Homo sapiens MRPS18A – Large ribosomal subunit protein mL66 [Q9NVS2] (entries 1 to 293 of 587)

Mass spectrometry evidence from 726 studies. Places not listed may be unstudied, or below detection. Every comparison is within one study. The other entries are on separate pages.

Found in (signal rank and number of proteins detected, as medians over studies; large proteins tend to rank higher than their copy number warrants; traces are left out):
- K029A cells | #1000 of 6600 (1 study)
- NCI-H660 cells | #1200 of 9500 (1 study)
- trophectoderm-like cells | #1200 of 8600 (1 study)
- mammary xenograft tumor (Homo sapiens with Mus musculus) | #1300 of 8100 (1 study)
- prostate cancer cells | #1200 of 7100 (3 studies, 510 to 2800)
- LS180 cells | #1500 of 11000 (1 study)
- rectal cancer | #920 of 4000 (1 study)
- Merkel cell carcinoma xenograft tumor (Homo sapiens with Mus musculus) | #1600 of 11000 (1 study)
- KM12 cells | #1400 of 6700 (1 study)
- PEO1 cells | #1400 of 6300 (1 study)
- prostate tumor orthograft (Homo sapiens with Mus musculus) | #950 of 3000 (1 study)
- VL-17A cells | #1400 of 6100 (1 study)
- iPSC-derived macrophages | #1700 of 9100 (1 study)
- induced hepatocytes | #1400 of 5900 (1 study)
- valve interstitial cells | #1600 of 7600 (1 study)
- neural stem cells | #1700 of 8400 (2 studies, 1200 to 2300)
- NCI-H1975 cells | #1700 of 7900 (1 study)
- lung endothelial cells | #1700 of 8500 (1 study)
- SK-MEL-147 cells | #1700 of 8000 (1 study)
- brain endothelial cells | #1800 of 8500 (1 study)
- BLM cells | #1700 of 7700 (1 study)
- aortic endothelial cells | #1800 of 8600 (1 study)
- NCI-H23 cells | #1500 of 6100 (2 studies, 1100 to 1900)
- OV231 cells | #1700 of 7200 (1 study)
- lung tumor | #1600 of 6800 (2 studies, 150 to 3100)
- HL-60 cells | #1500 of 5500 (4 studies, 1000 to 2900)
- H1299 cells | #1800 of 7500 (2 studies, 820 to 2700)
- giant cell tumor of bone cells | #1700 of 7000 (1 study)
- colon organoids | #1800 of 7500 (1 study)
- HMC3 cells | #1800 of 8100 (2 studies, 1600 to 2000)
- KCNR cells | #1900 of 8700 (1 study)
- kidney endothelial cells | #1900 of 8500 (1 study)
- gingival epithelial cells | #710 of 1100 (1 study)
- Calu-3 cells | #1800 of 7400 (1 study)
- LNCaP cells | #1700 of 6100 (6 studies, 920 to 3600)
- osteosarcoma cells | #1800 of 7100 (1 study)
- EGI-1 cells | #1600 of 5800 (1 study)
- MCF10A cells | #1800 of 7200 (5 studies, 900 to 2800)
- SNU-C5 cells (Homo sapiens with Escherichia coli) | #2100 of 9100 (1 study)
- MCF7 and T47D cells | #1900 of 7400 (1 study)
- skin tumor | #1800 of 6500 (1 study)
- liver endothelial cells | #2000 of 8400 (1 study)
- A431 cells | #2000 of 7900 (3 studies, 1700 to 4200)
- bone marrow mesenchymal stem cells | #1700 of 5500 (2 studies, 1400 to 2000)
- low-grade serous ovarian carcinoma cell lines | #1700 of 5500 (1 study)
- cardiac endothelial cells | #2100 of 8400 (1 study)
- pancreatic neuroendocrine neoplasm | #1900 of 7000 (1 study)
- prostate cancer organoids | #1900 of 7100 (1 study)
- H441 cells | #2000 of 7600 (3 studies, 1400 to 2900)
- SNU-C5 cells | #2100 of 8000 (1 study)
- leukemic stem/progenitor cells | #2000 of 7800 (1 study)
- SW620 cells | #1900 of 6500 (3 studies, 1700 to 1900)
- SK-N-BE(2) cells | #1900 of 6600 (2 studies, 1400 to 2300)
- B-ALL cells | #1000 of 1800 (1 study)
- Hep3B2.1-7 cells | #1900 of 6600 (1 study)
- RD cells | #2100 of 7700 (2 studies, 1200 to 3000)
- blood outgrowth endothelial cells | #2200 of 8300 (1 study)
- MAST109 cells | #2200 of 8700 (1 study)
- BE(2)-C cells | #1800 of 5400 (2 studies, 1300 to 2200)
- SCaBER cells | #1800 of 5400 (1 study)
- glioma stem cells | #2000 of 7000 (3 studies, 1200 to 5100)
- OVCAR-3 cells | #2200 of 8700 (2 studies, 2200 to 2300)
- mobilized peripheral blood CD34+ cells | #2200 of 8300 (1 study)
- RH36 cells | #1600 of 4300 (1 study)
- U-87 MG cells | #2200 of 7900 (2 studies, 1600 to 2700)
- transplanted colon organoids | #2000 of 6700 (1 study)
- colon goblet cells | #2000 of 6800 (1 study)
- colorectal tumor | #2500 of 10000 (1 study)
- SH-SY5Y cells | #2100 of 7500 (13 studies, middle half 1900 to 2900)
- Mast97 cells | #2300 of 8700 (1 study)
- OCI-AML3 cells | #1600 of 4300 (3 studies, 1200 to 2700)
- SIG-M5 cells | #1900 of 5800 (1 study)
- aortic smooth muscle cells | #1800 of 5300 (1 study)
- jejunal enterocytes | #2000 of 6200 (1 study)
- cancer cell lines | #2100 of 6900 (2 studies, 1500 to 2700)
- colorectal adenoma | #1800 of 5200 (2 studies, 1200 to 2500)
- coronary artery endothelial cells | #1700 of 4800 (1 study)
- interventricular septum | #1900 of 5400 (1 study)
- VCaP cells | #2000 of 6300 (2 studies, 1700 to 2300)
- N/TERT-1 keratinocytes | #2100 of 6900 (1 study)
- OVSAHO cells | #1800 of 5000 (1 study)
- differentiated neural progenitor cells | #2000 of 5900 (1 study)
- SEM cells | #2300 of 8100 (1 study)
- jejunal enteroids | #2100 of 6700 (1 study)
- LUHMES cells | #1800 of 4700 (2 studies, 1600 to 2000)
- MM.1S cells | #2000 of 5600 (8 studies, middle half 1700 to 2400)
- bone marrow plasma cells | #1800 of 4900 (2 studies, 910 to 2700)
- endothelial colony forming cells | #2400 of 8300 (1 study)
- HEK293A cells | #1700 of 4400 (1 study)
- HEL cells | #1900 of 5500 (1 study)
- pancreatic cancer cells | #2100 of 6300 (3 studies, 1500 to 2500)
- HEK293 cells | #2200 of 7000 (33 studies, middle half 1600 to 2800)
- SKM-1 cells | #2000 of 6000 (1 study)
- DAOY cells | #2200 of 7000 (1 study)
- MDA-MB-468 cells | #2700 of 11000 (1 study)
- proximal tubular epithelial cells | #2100 of 6400 (1 study)
- HEK293 Flp-In cells | #2400 of 8400 (1 study)
- KM12L4a cells | #2000 of 5600 (1 study)
- amniotic fluid cells | #1400 of 2700 (1 study)
- SK-MEL-2 cells | #2200 of 6600 (1 study)
- HepG2 cells | #2300 of 7400 (14 studies, middle half 1500 to 2600)
- ES-2 cells | #1900 of 4800 (1 study)
- induced pluripotent stem cells | #2400 of 7800 (12 studies, middle half 1600 to 3100)
- CD4+ CAR-T cells | #2000 of 5100 (1 study)
- CD4+ T cells | #2400 of 7700 (2 studies, 1600 to 3200)
- HD-MB03 cells | #1800 of 4300 (2 studies, 1600 to 2100)
- induced neurons | #2400 of 7600 (3 studies, 2300 to 4200)
- HT-29 cells | #2400 of 7500 (5 studies, 1100 to 2900)
- bladder cancer cell lines | #1900 of 4900 (1 study)
- SD-1 cells | #2100 of 5700 (1 study)
- iPSC-derived cardiomyocytes | #1900 of 4600 (4 studies, 1300 to 2200)
- PLB-985 cells | #2100 of 5900 (1 study)
- NCI-H2030 cells | #2100 of 5600 (2 studies, 1900 to 2300)
- Huh7 cells | #2400 of 7400 (9 studies, middle half 2100 to 4000)
- 1BR3-hTERT cells | #2400 of 7400 (1 study)
- HT-1080 cells | #2500 of 8200 (3 studies, 2200 to 3700)
- right atrium | #2000 of 5200 (2 studies, 1700 to 2300)
- intestine | #1400 of 2600 (1 study)
- THP-1 cells (Homo sapiens with Semliki Forest virus) | #2000 of 4900 (1 study)
- KG-1 cells | #2200 of 6000 (1 study)
- diffuse intrinsic pontine glioma cells | #1400 of 2600 (1 study)
- LP-1 cells | #2600 of 8100 (1 study)
- ME-1 cells | #2200 of 5800 (1 study)
- gastric cancer cell lines | #2500 of 7500 (1 study)
- SW480 cells | #2400 of 7200 (6 studies, 960 to 3300)
- H460 cells | #2000 of 4800 (2 studies, 1500 to 2500)
- C3A cells | #1700 of 3400 (1 study)
- IGROV1 cells | #2100 of 5200 (1 study)
- T-REx-293 cells | #2400 of 7100 (2 studies, 1600 to 3300)
- astrocytes | #2000 of 4800 (2 studies, 1500 to 2500)
- jejunal mucosa | #2300 of 6400 (1 study)
- SK-HEP-1 cells | #1800 of 3600 (1 study)
- A549 cells (Homo sapiens with Human adenovirus C serotype 5) | #2200 of 5600 (1 study)
- lymphoma cell lines | #2800 of 9100 (1 study)
- osteoblasts | #2500 of 7100 (1 study)
- 22Rv1 cells | #2100 of 5100 (8 studies, middle half 1500 to 2400)
- MCF-7 cells | #2300 of 6400 (17 studies, middle half 1900 to 2700)
- Ishikawa cells | #2400 of 6800 (1 study)
- MV4-11 cells | #2400 of 6300 (6 studies, 1100 to 2800)
- MD55A3 cells | #2600 of 7700 (1 study)
- cultured cancer cells | #2700 of 8300 (1 study)
- A2780 cells | #2500 of 7300 (3 studies, 1700 to 3600)
- organotypic epidermis | #2400 of 6700 (1 study)
- breast tumor | #2300 of 5700 (2 studies, 1200 to 3400)
- cardiac microtissues | #1600 of 2800 (1 study)
- HFF-1 cells | #2400 of 6500 (2 studies, 2000 to 2900)
- LNCaP AI cells | #2500 of 6700 (1 study)
- A549 cells (Homo sapiens with Influenza A virus) | #2500 of 7100 (4 studies, 1900 to 2800)
- embryonic stem cells | #2600 of 7200 (5 studies, 1300 to 4500)
- THP-1 cells | #2300 of 5900 (13 studies, middle half 2100 to 2500)
- iPSC-derived astrocytes (Homo sapiens with JC polyomavirus) | #2600 of 7600 (1 study)
- heart | #2000 of 4300 (2 studies, 1400 to 2600)
- JHOC-5 cells | #2500 of 6900 (2 studies, 1700 to 3400)
- choroid plexus organoids | #2400 of 6300 (1 study)
- gingival fibroblasts (Homo sapiens with Human alphaherpesvirus 1) | #2200 of 5200 (1 study)
- NIH:OVCAR-3 cells | #2200 of 4900 (1 study)
- AC16 cells | #2500 of 6500 (2 studies, 1900 to 3100)
- SW1463 cells | #2900 of 8600 (1 study)
- BT-474 cells | #2400 of 6100 (3 studies, 2300 to 2700)
- A375R cells | #2300 of 5600 (1 study)
- SK-N-SH cells | #1800 of 3300 (1 study)
- medulloblastoma | #2800 of 8200 (1 study)
- OV81.2 cells | #2700 of 7200 (1 study)
- HUVEC | #2900 of 8500 (3 studies, 2200 to 3100)
- Flp-In T-REx 293 cells | #2900 of 8300 (1 study)
- Hs 578T cells | #2400 of 5800 (1 study)
- Expi293F cells | #1800 of 3400 (1 study)
- U2OS cells | #2600 of 7000 (10 studies, middle half 2000 to 3300)
- OMM2.3 cells | #1800 of 3300 (1 study)
- HSMM-C3 cells | #2000 of 4100 (1 study)
- medulloblastoma tumor | #2900 of 8300 (1 study)
- EA.hy926 cells | #2800 of 7900 (2 studies)
- RPE1 cells | #2300 of 5100 (2 studies, 2000 to 2500)
- MOLT-4 cells | #2400 of 5600 (2 studies, 2100 to 2600)
- HCT116 cells | #2500 of 6300 (21 studies, middle half 2300 to 2900)
- EOL-1 cells | #2500 of 5900 (1 study)
- NB1 cells | #2900 of 8300 (2 studies, 2900 to 3000)
- neural progenitor cells | #2800 of 7300 (3 studies, 2000 to 3200)
- skin organoid epidermis | #2700 of 7100 (1 study)
- EBC-1 cells | #2700 of 7100 (1 study)
- KURAMOCHI cells | #2300 of 5100 (1 study)
- SK-MEL-28 cells | #3400 of 11000 (1 study)
- SCC-25 cells | #1900 of 3300 (1 study)
- MDA-MB-231 cells | #2500 of 5800 (20 studies, middle half 2100 to 3300)
- pericytes (Homo sapiens with Severe acute respiratory syndrome coronavirus 2) | #2600 of 6500 (1 study)
- SK-N-SH cells (Homo sapiens with Severe acute respiratory syndrome coronavirus 2) | #2200 of 4600 (1 study)
- skeletal muscle | #2200 of 4400 (2 studies, 2000 to 2300)
- kidney cortex | #2200 of 4600 (2 studies, 1800 to 2600)
- LS174T cells | #2500 of 6000 (1 study)
- pericytes | #2600 of 6500 (1 study)
- MEG-01 cells | #2800 of 7300 (2 studies, 1500 to 4100)
- A549 cells | #2700 of 6900 (19 studies, middle half 1900 to 3000)
- HepaRG cells | #1600 of 2400 (1 study)
- midbrain organoids | #2600 of 6300 (1 study)
- Huh7 cells (Homo sapiens with SARS coronavirus) | #2600 of 6500 (1 study)
- heart left ventricle | #2700 of 6800 (2 studies, 2600 to 2900)
- RS4;11 cells | #2500 of 5800 (1 study)
- ovarian tumor | #3000 of 8100 (2 studies, 2700 to 3300)
- RMG-1 cells | #1700 of 2500 (1 study)
- OE19 cells | #1900 of 3200 (1 study)
- astrocytes (Homo sapiens with Human immunodeficiency virus 1 with Severe acute respiratory syndrome coronavirus 2) | #2500 of 5600 (1 study)
- CD8+ CAR-T cells | #2700 of 6400 (1 study)
- SaOS-2 cells | #2500 of 5400 (2 studies, 2000 to 2900)
- SNU-423 cells | #2700 of 6600 (1 study)
- left ventricle | #2500 of 5600 (4 studies, 1900 to 3800)
- glioblastoma stem cells | #1700 of 2500 (1 study)
- intestinal organoid monolayers (Homo sapiens with microbial community) | #2700 of 6300 (1 study)
- Caco-2 cells | #2400 of 5200 (3 studies, 2000 to 3600)
- liver metastasis | #2800 of 7000 (1 study)
- acute myeloid leukemia cells | #2200 of 4300 (1 study)
- SK-N-SH cells (Homo sapiens with Japanese encephalitis virus) | #1900 of 3200 (1 study)
- HSC-6 cells | #1900 of 3200 (1 study)
- OPM-2 cells | #3100 of 8100 (1 study)
- colon | #2300 of 4400 (3 studies, 2300 to 2800)
- SK-OV-3 cells | #2400 of 4800 (3 studies, 1600 to 2400)
- OECM-1 cells | #2800 of 6700 (1 study)
- MIA PaCa-2 cells | #2700 of 6100 (8 studies, middle half 2000 to 3100)
- soleus muscle | #2000 of 3600 (1 study)
- PC-3 cells | #2900 of 7200 (6 studies, 1500 to 3500)
- OCI-AML5 cells | #2600 of 5900 (1 study)
- HMy2.C1R cells | #3000 of 7700 (1 study)
- tumor pericytes | #2600 of 5600 (1 study)
- Mono-Mac-6 cells | #2700 of 6000 (1 study)
- T2 cells | #2400 of 4700 (1 study)
- KG-1a cells | #2700 of 6000 (1 study)
- SK-N-BE(2)-C cells | #2400 of 4700 (1 study)
- HaCaT cells | #2900 of 7100 (4 studies, 2100 to 3400)
- AsPC-1 cells | #2800 of 6700 (1 study)
- cultured adipocytes | #2700 of 6000 (1 study)
- NCI-H292 cells | #2700 of 6000 (1 study)
- pluripotent stem cells | #2600 of 5600 (1 study)
- pericytes (Homo sapiens with Human immunodeficiency virus 1 with Severe acute respiratory syndrome coronavirus 2) | #2800 of 6500 (1 study)
- Ramos cells | #2600 of 5500 (4 studies, 2400 to 3200)
- SK-N-SH cells (Homo sapiens with West Nile virus) | #2000 of 3200 (1 study)
- PSN1 cells | #3300 of 8900 (1 study)
- U1 cells (Homo sapiens with Human immunodeficiency virus 1) | #2800 of 6400 (1 study)
- AML cells | #2700 of 5800 (4 studies, 2100 to 3800)
- MM6 cells | #2700 of 5900 (1 study)
- NB4 cells | #2400 of 4900 (2 studies, 2400 to 2500)
- WM239A cells | #2900 of 7200 (1 study)
- astrocytes (Homo sapiens with Severe acute respiratory syndrome coronavirus 2) | #2600 of 5600 (1 study)
- UT-7 cells | #2700 of 5900 (1 study)
- HAP1 cells | #3000 of 7100 (7 studies, 1800 to 4700)
- A375 cells | #2700 of 6000 (10 studies, middle half 2400 to 3300)
- MelJuSo cells | #2500 of 5000 (2 studies, 2400 to 2600)
- dermal fibroblasts | #3000 of 7500 (2 studies, 2600 to 3500)
- cancer-associated fibroblasts | #2900 of 6700 (2 studies, 2400 to 3300)
- MOLM-13 cells | #2700 of 5800 (3 studies, 1400 to 2800)
- stem cell-derived cerebral organoids | #2600 of 5600 (1 study)
- iPSC-derived neurons | #3000 of 7500 (4 studies, 1200 to 3600)
- T47D cells | #2700 of 5900 (3 studies, 2200 to 2900)
- mesenchymal stem cells | #2900 of 6900 (2 studies, 2900 to 3000)
- cardiac organoids | #2600 of 5200 (2 studies, 2200 to 2900)
- K562 cells | #3000 of 6900 (16 studies, middle half 2200 to 3600)
- embryoid bodies | #3000 of 7200 (1 study)
- RD cells (Homo sapiens with Enterovirus A71) | #1800 of 2600 (1 study)
- OCI cells | #1900 of 2900 (1 study)
- QBI-293 cells | #3000 of 7000 (1 study)
- OE33 cells | #2600 of 5500 (1 study)
- keratinocytes | #2300 of 4200 (4 studies, 2000 to 2500)
- CuFi-5 cells | #2200 of 3700 (1 study)
- iPSC-derived dopaminergic neurons | #3300 of 8800 (1 study)
- HEK293T cells | #2700 of 5800 (30 studies, middle half 2100 to 3200)
- microglia | #3100 of 7200 (1 study)
- RKO cells | #3000 of 7000 (5 studies, 1600 to 3100)
- JeKo-1 cells | #2700 of 5500 (1 study)
- iPSC-derived neural cells | #3300 of 8300 (1 study)
- HFFF-TERT fibroblasts (Homo sapiens with Human betaherpesvirus 5) | #3200 of 7800 (1 study)
- left atrium | #2600 of 5300 (1 study)
- fibroblasts | #3000 of 6800 (5 studies, 2500 to 4900)
- ARPE-19 cells | #2900 of 6600 (2 studies, 2700 to 3100)
- AML blasts | #2800 of 5800 (2 studies, 2400 to 3100)
- A549 cells (Homo sapiens with Influenza B virus) | #2600 of 5300 (1 study)
- RERF-LC-KJ cells | #2100 of 3300 (1 study)
- DLD-1 cells | #2700 of 5600 (6 studies, 2400 to 3300)
- IMR-90 cells | #3100 of 7500 (1 study)
- 2-cell embryo | #2800 of 6100 (1 study)
- ML-2 cells | #2800 of 5800 (1 study)
- U937 cells | #2800 of 5800 (5 studies, 1800 to 3200)
- anterior lens capsule | #2700 of 5500 (1 study)
- SK-N-BE(2) cells (Homo sapiens with Human alphaherpesvirus 3) | #2700 of 5600 (1 study)
- A549 cells (Homo sapiens with Severe acute respiratory syndrome coronavirus 2) | #2500 of 4500 (3 studies, 2500 to 2600)
- tumor | #2900 of 6200 (1 study)
- CaOV3 cells | #2600 of 5000 (1 study)
- Jurkat cells | #3100 of 7000 (8 studies, middle half 2100 to 3800)
- skin fibroblasts | #2800 of 5700 (3 studies, 2500 to 3300)
- CD4+CCR6+ T cells | #2600 of 5000 (1 study)
- iPSC-derived astrocytes | #3000 of 6800 (4 studies, 2100 to 3800)
- exocrine pancreas | #2800 of 5800 (2 studies, 2000 to 3600)
- OCI-AML2 cells | #2700 of 5200 (2 studies, 2600 to 2700)
- kidney tubulointerstitium | #3000 of 6800 (1 study)
- blastocyst | #2800 of 5800 (1 study)
- myocardium | #2900 of 6000 (1 study)